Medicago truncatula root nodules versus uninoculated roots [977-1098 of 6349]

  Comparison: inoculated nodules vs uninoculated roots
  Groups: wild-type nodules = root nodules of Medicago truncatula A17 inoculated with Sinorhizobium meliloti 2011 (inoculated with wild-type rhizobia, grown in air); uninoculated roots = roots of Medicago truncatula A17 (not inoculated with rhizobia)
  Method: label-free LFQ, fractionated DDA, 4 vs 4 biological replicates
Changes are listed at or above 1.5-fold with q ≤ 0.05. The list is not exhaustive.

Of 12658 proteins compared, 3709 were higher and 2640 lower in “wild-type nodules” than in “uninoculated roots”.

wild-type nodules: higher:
{"gene_or_accession": "ID:35965660", "description": "putative aminopeptidase", "organism": "Sinorhizobium meliloti", "factor": "270-fold", "consistent_replicates": "4/4"}
{"gene_or_accession": "hisZ", "description": "ATP phosphoribosyltransferase regulatory subunit", "organism": "Sinorhizobium meliloti", "factor": "270-fold", "consistent_replicates": "4/4"}
{"gene_or_accession": "ID:35968021", "description": "hypothetical protein", "organism": "Sinorhizobium meliloti", "factor": "270-fold", "consistent_replicates": "4/4"}
{"gene_or_accession": "ID:35938094", "description": "hypothetical protein", "organism": "Sinorhizobium meliloti", "factor": "260-fold", "consistent_replicates": "4/4"}
{"gene_or_accession": "sdhA", "description": "putative succinate dehydrogenase flavoprotein subunit", "organism": "Sinorhizobium meliloti", "factor": "260-fold", "consistent_replicates": "4/4"}
{"gene_or_accession": 11428923, "description": "12-oxophytodienoate reductase-like protein", "organism": "Medicago truncatula", "factor": "260-fold", "consistent_replicates": "4/4"}
{"gene_or_accession": "purH", "description": "putative bifunctional protein", "organism": "Sinorhizobium meliloti", "factor": "250-fold", "consistent_replicates": "4/4"}
{"gene_or_accession": "arcC", "description": "ArcC carbamate kinase", "organism": "Sinorhizobium meliloti", "factor": "250-fold", "consistent_replicates": "4/4"}
{"gene_or_accession": "cgtA", "description": "Putative GTP-binding protein", "organism": "Sinorhizobium meliloti", "factor": "250-fold", "consistent_replicates": "4/4"}
{"gene_or_accession": "ID:35968118", "description": "Putative aminopeptidase P", "organism": "Sinorhizobium meliloti", "factor": "250-fold", "consistent_replicates": "4/4"}
{"gene_or_accession": "valS", "description": "putative valyl-tRNA synthetase (valine--tRNA ligase)", "organism": "Sinorhizobium meliloti", "factor": "250-fold", "consistent_replicates": "4/4"}
{"gene_or_accession": "gpmA", "description": "putative phosphoglycerate mutase 1 protein", "organism": "Sinorhizobium meliloti", "factor": "250-fold", "consistent_replicates": "4/4"}
{"gene_or_accession": "ID:35919027", "description": "hypothetical protein", "organism": "Sinorhizobium meliloti", "factor": "250-fold", "consistent_replicates": "4/4"}
{"gene_or_accession": "ispB", "description": "Putative octaprenyl-diphosphate synthase", "organism": "Sinorhizobium meliloti", "factor": "240-fold", "consistent_replicates": "4/4"}
{"gene_or_accession": "ID:35967757", "description": "Dehydrogenase", "organism": "Sinorhizobium meliloti", "factor": "240-fold", "consistent_replicates": "4/4"}
{"gene_or_accession": "A0A072UEH7", "description": "Beta-1,3-galactosyltransferase-like protein", "organism": "Medicago truncatula", "factor": "240-fold", "consistent_replicates": "4/4"}
{"gene_or_accession": "sufB", "description": "UPF0051 family protein", "organism": "Sinorhizobium meliloti", "factor": "240-fold", "consistent_replicates": "4/4"}
{"gene_or_accession": "ubiH", "description": "2-octaprenyl-6-methoxyphenol hydroxylase", "organism": "Sinorhizobium meliloti", "factor": "240-fold", "consistent_replicates": "4/4"}
{"gene_or_accession": "rpoH1", "description": "RNA polymerase sigma factor (Sigma-32)", "organism": "Sinorhizobium meliloti", "factor": "240-fold", "consistent_replicates": "4/4"}
{"gene_or_accession": 11406608, "description": "Leghemoglobin Lb120-1", "organism": "Medicago truncatula", "factor": "230-fold", "consistent_replicates": "4/4"}
{"gene_or_accession": "rplB", "description": "putative 50S ribosomal protein L2", "organism": "Sinorhizobium meliloti", "factor": "230-fold", "consistent_replicates": "4/4"}
{"gene_or_accession": "aroA", "description": "Putative 3-phosphoshikimate 1-carboxyvinyltransferase", "organism": "Sinorhizobium meliloti", "factor": "230-fold", "consistent_replicates": "4/4"}
{"gene_or_accession": "ffh", "description": "putative signal recognition particle protein", "organism": "Sinorhizobium meliloti", "factor": "230-fold", "consistent_replicates": "4/4"}
{"gene_or_accession": "grpE", "description": "putative heat shock protein", "organism": "Sinorhizobium meliloti", "factor": "230-fold", "consistent_replicates": "4/4"}
{"gene_or_accession": "mfd", "description": "putative transcription-repair coupling factor (TRCF) protein", "organism": "Sinorhizobium meliloti", "factor": "220-fold", "consistent_replicates": "4/4"}
{"gene_or_accession": "greA", "description": "Transcription elongation factor", "organism": "Sinorhizobium meliloti", "factor": "220-fold", "consistent_replicates": "4/4"}
{"gene_or_accession": "ID:35968189", "description": "Putative alcohol dehydrogenase", "organism": "Sinorhizobium meliloti", "factor": "220-fold", "consistent_replicates": "4/4"}
{"gene_or_accession": "gsh1", "description": "Glutamate-cysteine ligase,GshA", "organism": "Sinorhizobium meliloti", "factor": "220-fold", "consistent_replicates": "4/4"}
{"gene_or_accession": "fabI2", "description": "Putative enoyl-acyl-carrier-protein reductase NADH", "organism": "Sinorhizobium meliloti", "factor": "220-fold", "consistent_replicates": "4/4"}
{"gene_or_accession": "argC", "description": "putative N-acetyl-gamma-glutamyl-phosphate reductase", "organism": "Sinorhizobium meliloti", "factor": "220-fold", "consistent_replicates": "4/4"}
{"gene_or_accession": "ID:35966724", "description": "putative NAD/NADP dependent oxidoreductase", "organism": "Sinorhizobium meliloti", "factor": "220-fold", "consistent_replicates": "4/4"}
{"gene_or_accession": "secD2", "description": "Putative protein-export membrane protein", "organism": "Sinorhizobium meliloti", "factor": "220-fold", "consistent_replicates": "4/4"}
{"gene_or_accession": "groEL1", "description": "60 KD chaperonin A", "organism": "Sinorhizobium meliloti", "factor": "210-fold", "consistent_replicates": "4/4"}
{"gene_or_accession": "ID:35968935", "description": "putative transmembrane protein", "organism": "Sinorhizobium meliloti", "factor": "210-fold", "consistent_replicates": "4/4"}
{"gene_or_accession": "tldD", "description": "Peptidase U62 family protein", "organism": "Sinorhizobium meliloti", "factor": "210-fold", "consistent_replicates": "4/4"}
{"gene_or_accession": "ID:35967659", "description": "hypothetical protein", "organism": "Sinorhizobium meliloti", "factor": "210-fold", "consistent_replicates": "4/4"}
{"gene_or_accession": "ID:35969221", "description": "Putative glycerol-3-phosphate and glycerol ABC transporter,periplasmic solute-binding component", "organism": "Sinorhizobium meliloti", "factor": "200-fold", "consistent_replicates": "4/4"}
{"gene_or_accession": "hisS", "description": "putative histidyl-tRNA synthetase", "organism": "Sinorhizobium meliloti", "factor": "200-fold", "consistent_replicates": "4/4"}
{"gene_or_accession": "bacA", "description": "Putative transport protein,essential for bacteroid development", "organism": "Sinorhizobium meliloti", "factor": "200-fold", "consistent_replicates": "4/4"}
{"gene_or_accession": "sohB", "description": "putative proteinase", "organism": "Sinorhizobium meliloti", "factor": "200-fold", "consistent_replicates": "4/4"}
{"gene_or_accession": "ID:35918872", "description": "hypothetical protein", "organism": "Sinorhizobium meliloti", "factor": "200-fold", "consistent_replicates": "4/4"}

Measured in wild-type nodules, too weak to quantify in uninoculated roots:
{"gene_or_accession": "ID:35935283", "protein": "Hypothetical protein", "matched_species": "Sinorhizobium meliloti", "replicates_detected": "4/4"}
{"gene_or_accession": "map1", "protein": "Putative methionine aminopeptidase", "matched_species": "Sinorhizobium meliloti", "replicates_detected": "4/4"}
{"gene_or_accession": "trpB", "protein": "putative tryptophan synthase beta chain", "matched_species": "Sinorhizobium meliloti", "replicates_detected": "4/4"}
{"gene_or_accession": 11430286, "protein": "Papain family cysteine protease", "matched_species": "Medicago truncatula", "replicates_detected": "4/4"}
{"gene_or_accession": "gal", "protein": "Putative D-galactose 1-dehydrogenase", "matched_species": "Sinorhizobium meliloti", "replicates_detected": "4/4"}
{"gene_or_accession": "leuA2", "protein": "Putative 2-isopropylmalate synthase", "matched_species": "Sinorhizobium meliloti", "replicates_detected": "4/4"}
{"gene_or_accession": "ID:35967741", "protein": "Hypothetical protein", "matched_species": "Sinorhizobium meliloti", "replicates_detected": "4/4"}
{"gene_or_accession": "MTR_1g071890", "protein": "Nodule Cysteine-Rich (NCR) secreted peptide", "matched_species": "Medicago truncatula", "replicates_detected": "4/4"}
{"gene_or_accession": "ID:35938050", "protein": "3-hydroxyisobutyrate dehydrogenase", "matched_species": "Sinorhizobium meliloti", "replicates_detected": "4/4"}
{"gene_or_accession": "ID:35968731", "protein": "Hypothetical protein", "matched_species": "Sinorhizobium meliloti", "replicates_detected": "4/4"}
{"gene_or_accession": "ID:35966568", "protein": "hypothetical protein", "matched_species": "Sinorhizobium meliloti", "replicates_detected": "4/4"}
{"gene_or_accession": "acsA2", "protein": "Acetoacetyl-coenzyme A synthetase", "matched_species": "Sinorhizobium meliloti", "replicates_detected": "4/4"}
{"gene_or_accession": "cobB", "protein": "putative cobyrinic acid A,C-diamide synthase", "matched_species": "Sinorhizobium meliloti", "replicates_detected": "4/4"}
{"gene_or_accession": "exoB", "protein": "UDP glucose 4-epimerase", "matched_species": "Sinorhizobium meliloti", "replicates_detected": "4/4"}
{"gene_or_accession": "ID:35967900", "protein": "hypothetical protein", "matched_species": "Sinorhizobium meliloti", "replicates_detected": "4/4"}
{"gene_or_accession": "rimM", "protein": "putative 16S rRNA processing protein", "matched_species": "Sinorhizobium meliloti", "replicates_detected": "4/4"}
{"gene_or_accession": "idhA", "protein": "Inositol 2-dehydrogenase", "matched_species": "Sinorhizobium meliloti", "replicates_detected": "4/4"}
{"gene_or_accession": "ID:35965764", "protein": "Conserved hypothetical transmembrane protein,signal peptide", "matched_species": "Sinorhizobium meliloti", "replicates_detected": "4/4"}
{"gene_or_accession": "ftsE", "protein": "putative cell division ATP-binding protein", "matched_species": "Sinorhizobium meliloti", "replicates_detected": "4/4"}
{"gene_or_accession": "proC", "protein": "putative pyrroline-5-carboxylate reductase", "matched_species": "Sinorhizobium meliloti", "replicates_detected": "4/4"}
{"gene_or_accession": "frcC", "protein": "Putative fructose ABC-type transport system,permease component", "matched_species": "Sinorhizobium meliloti", "replicates_detected": "4/4"}
{"gene_or_accession": "hisE", "protein": "putative phosphoribosyl-ATP pyrophosphatase", "matched_species": "Sinorhizobium meliloti", "replicates_detected": "4/4"}
{"gene_or_accession": "ID:35966201", "protein": "Putative glutamine synthetase", "matched_species": "Sinorhizobium meliloti", "replicates_detected": "4/4"}
{"gene_or_accession": "tolQ", "protein": "Putative transport transmembrane protein", "matched_species": "Sinorhizobium meliloti", "replicates_detected": "4/4"}
{"gene_or_accession": "MTR_6g057520", "protein": "Nodule Cysteine-Rich (NCR) secreted peptide", "matched_species": "Medicago truncatula", "replicates_detected": "4/4"}
{"gene_or_accession": "ID:35968868", "protein": "Oxidoreductase", "matched_species": "Sinorhizobium meliloti", "replicates_detected": "4/4"}
{"gene_or_accession": "trpF", "protein": "putative N-5-phosphoribosylanthranilate isomerase", "matched_species": "Sinorhizobium meliloti", "replicates_detected": "4/4"}
{"gene_or_accession": "nodN2", "protein": "Putative nodulation protein", "matched_species": "Sinorhizobium meliloti", "replicates_detected": "4/4"}
{"gene_or_accession": "ID:35968350", "protein": "putative transmembrane protein", "matched_species": "Sinorhizobium meliloti", "replicates_detected": "4/4"}
{"gene_or_accession": "ocd", "protein": "Putative ornithine cyclodeaminase", "matched_species": "Sinorhizobium meliloti", "replicates_detected": "4/4"}
{"gene_or_accession": "potG", "protein": "putative putrescine transport ATP-binding protein", "matched_species": "Sinorhizobium meliloti", "replicates_detected": "4/4"}
{"gene_or_accession": "ID:35973235", "protein": "hypothetical protein", "matched_species": "Sinorhizobium meliloti", "replicates_detected": "4/4"}
{"gene_or_accession": "glpR", "protein": "Glycerol-3-phosphate regulon repressor", "matched_species": "Sinorhizobium meliloti", "replicates_detected": "4/4"}
{"gene_or_accession": "ragA", "protein": "putative response regulator", "matched_species": "Sinorhizobium meliloti", "replicates_detected": "4/4"}
{"gene_or_accession": "truB", "protein": "putative tRNA pseudouridine synthase B", "matched_species": "Sinorhizobium meliloti", "replicates_detected": "4/4"}
{"gene_or_accession": "ID:35918876", "protein": "hypothetical protein", "matched_species": "Sinorhizobium meliloti", "replicates_detected": "4/4"}
{"gene_or_accession": "ispH", "protein": "putative 4-hydroxy-3-methylbut-2-enyl diphosphate reductase", "matched_species": "Sinorhizobium meliloti", "replicates_detected": "4/4"}
{"gene_or_accession": "ID:35935048", "protein": "Malate dehydrogenase", "matched_species": "Sinorhizobium meliloti", "replicates_detected": "4/4"}
{"gene_or_accession": 25493307, "protein": "Putative Ccc1 family protein", "matched_species": "Medicago truncatula", "replicates_detected": "4/4"}
{"gene_or_accession": "ID:35965527", "protein": "Putative transmembrane protein", "matched_species": "Sinorhizobium meliloti", "replicates_detected": "4/4"}
{"gene_or_accession": "aniA", "protein": "Carbon flux regulator (Polyhydroxyalkanoate and exopolysaccharide biosynthesis transcriptional regulator)", "matched_species": "Sinorhizobium meliloti", "replicates_detected": "4/4"}

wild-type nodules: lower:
{"gene_or_accession": 25491097, "protein": "Glutathione S-transferase, amino-terminal domain protein", "factor": "5.2-fold", "consistent_replicates": "4/4"}
{"gene_or_accession": 25495430, "protein": "2OG-Fe(II) oxygenase family oxidoreductase", "factor": "5.2-fold", "consistent_replicates": "2/2"}
{"gene_or_accession": 25491367, "protein": "2-oxoglutarate-dependent dioxygenase", "factor": "5.2-fold", "consistent_replicates": "4/4"}
{"gene_or_accession": 11407486, "protein": "Glycoprotein membrane GPI-anchored protein", "factor": "5.2-fold", "consistent_replicates": "4/4"}
{"gene_or_accession": 11411140, "protein": "Putative soyasapogenol B glucuronide galactosyltransferase", "factor": "5.1-fold", "consistent_replicates": "4/4"}
{"gene_or_accession": 25499496, "protein": "Syntaxin of plants 122 protein", "factor": "5.1-fold", "consistent_replicates": "3/3"}
{"gene_or_accession": 11434140, "protein": "Albumin-2 protein", "factor": "5.1-fold", "consistent_replicates": "4/4"}
{"gene_or_accession": 11425128, "protein": "Uncharacterized protein", "factor": "5.1-fold", "consistent_replicates": "3/3"}
{"gene_or_accession": "G7KKL6", "protein": "NBS-LRR resistance protein", "factor": "5.1-fold", "consistent_replicates": "4/4"}
{"gene_or_accession": 11424815, "protein": "GDP-mannose 4,6 dehydratase-like protein", "factor": "5-fold", "consistent_replicates": "2/2"}
{"gene_or_accession": 25488138, "protein": "Flowering-promoting factor-like protein", "factor": "5-fold", "consistent_replicates": "4/4"}
{"gene_or_accession": 11435414, "protein": "Flavonol synthase/flavanone 3-hydroxylase", "factor": "5-fold", "consistent_replicates": "3/3"}
{"gene_or_accession": "atpF", "protein": "ATP synthase CF0 B subunit", "factor": "5-fold", "consistent_replicates": "4/4"}
{"gene_or_accession": "G7JSL9", "protein": "Receptor-like kinase theseus protein", "factor": "5-fold", "consistent_replicates": "4/4"}
{"gene_or_accession": 11406674, "protein": "Chlorophyll a-b binding protein, chloroplastic", "factor": "5-fold", "consistent_replicates": "2/2"}
{"gene_or_accession": "A0A072ULV1", "protein": "Dihydroflavonol 4-reductase-like protein", "factor": "5-fold", "consistent_replicates": "2/2"}
{"gene_or_accession": 11410822, "protein": "Putative xenobiotic-transporting ATPase", "factor": "5-fold", "consistent_replicates": "4/4"}
{"gene_or_accession": 11436386, "protein": "Fasciclin domain protein", "factor": "4.9-fold", "consistent_replicates": "4/4"}
{"gene_or_accession": 11405818, "protein": "Glutathione S-transferase", "factor": "4.9-fold", "consistent_replicates": "4/4"}
{"gene_or_accession": 25480092, "protein": "Narbonin-like 2S protein", "factor": "4.9-fold", "consistent_replicates": "4/4"}
{"gene_or_accession": 11427061, "protein": "Putative xanthoxin dehydrogenase", "factor": "4.9-fold", "consistent_replicates": "4/4"}
{"gene_or_accession": 25482876, "protein": "Benzyl alcohol O-benzoyltransferase", "factor": "4.9-fold", "consistent_replicates": "4/4"}
{"gene_or_accession": 25500544, "protein": "Disease resistance protein (TIR-NBS-LRR class), putative", "factor": "4.9-fold", "consistent_replicates": "4/4"}
{"gene_or_accession": "G7JPY7", "protein": "Putative transcription factor WRKY family", "factor": "4.9-fold", "consistent_replicates": "4/4"}
{"gene_or_accession": 25485381, "protein": "Plant basic secretory protein (BSP) family protein", "factor": "4.9-fold", "consistent_replicates": "4/4"}
{"gene_or_accession": "G7KGW5", "protein": "Glycosyltransferase family protein", "factor": "4.9-fold", "consistent_replicates": "4/4"}
{"gene_or_accession": 11429020, "protein": "Putative dihydrofolate reductase", "factor": "4.9-fold", "consistent_replicates": "4/4"}
{"gene_or_accession": 25497817, "protein": "Plant/MOJ10-14 protein", "factor": "4.8-fold", "consistent_replicates": "2/2"}
{"gene_or_accession": "PIN4", "protein": "Auxin efflux carrier component", "factor": "4.8-fold", "consistent_replicates": "3/3"}
{"gene_or_accession": 11420244, "protein": "Putative non-specific serine/threonine protein kinase", "factor": "4.8-fold", "consistent_replicates": "4/4"}
{"gene_or_accession": 11421021, "protein": "Myb/SANT-like DNA-binding domain protein", "factor": "4.8-fold", "consistent_replicates": "4/4"}
{"gene_or_accession": "MTR_6g032820", "protein": "O-glycosyl hydrolase family 17 protein", "factor": "4.8-fold", "consistent_replicates": "4/4"}
{"gene_or_accession": 25491440, "protein": "Dirigent protein", "factor": "4.8-fold", "consistent_replicates": "4/4"}
{"gene_or_accession": 25501370, "protein": "Polygalacturonase plant-like protein", "factor": "4.8-fold", "consistent_replicates": "4/4"}
{"gene_or_accession": 11426801, "protein": "Serine/threonine-protein phosphatase", "factor": "4.8-fold", "consistent_replicates": "3/3"}
{"gene_or_accession": "MTR_5g036240", "protein": "TIR-NBS-LRR class disease resistance protein", "factor": "4.8-fold", "consistent_replicates": "2/2"}
{"gene_or_accession": 11420255, "protein": "Polygalacturonase/glycoside hydrolase family protein", "factor": "4.8-fold", "consistent_replicates": "3/3"}
{"gene_or_accession": 11411738, "protein": "Transmembrane protein, putative", "factor": "4.8-fold", "consistent_replicates": "4/4"}
{"gene_or_accession": 11413997, "protein": "Fasciclin domain protein", "factor": "4.7-fold", "consistent_replicates": "4/4"}
{"gene_or_accession": 25499611, "protein": "Pectinesterase", "factor": "4.7-fold", "consistent_replicates": "4/4"}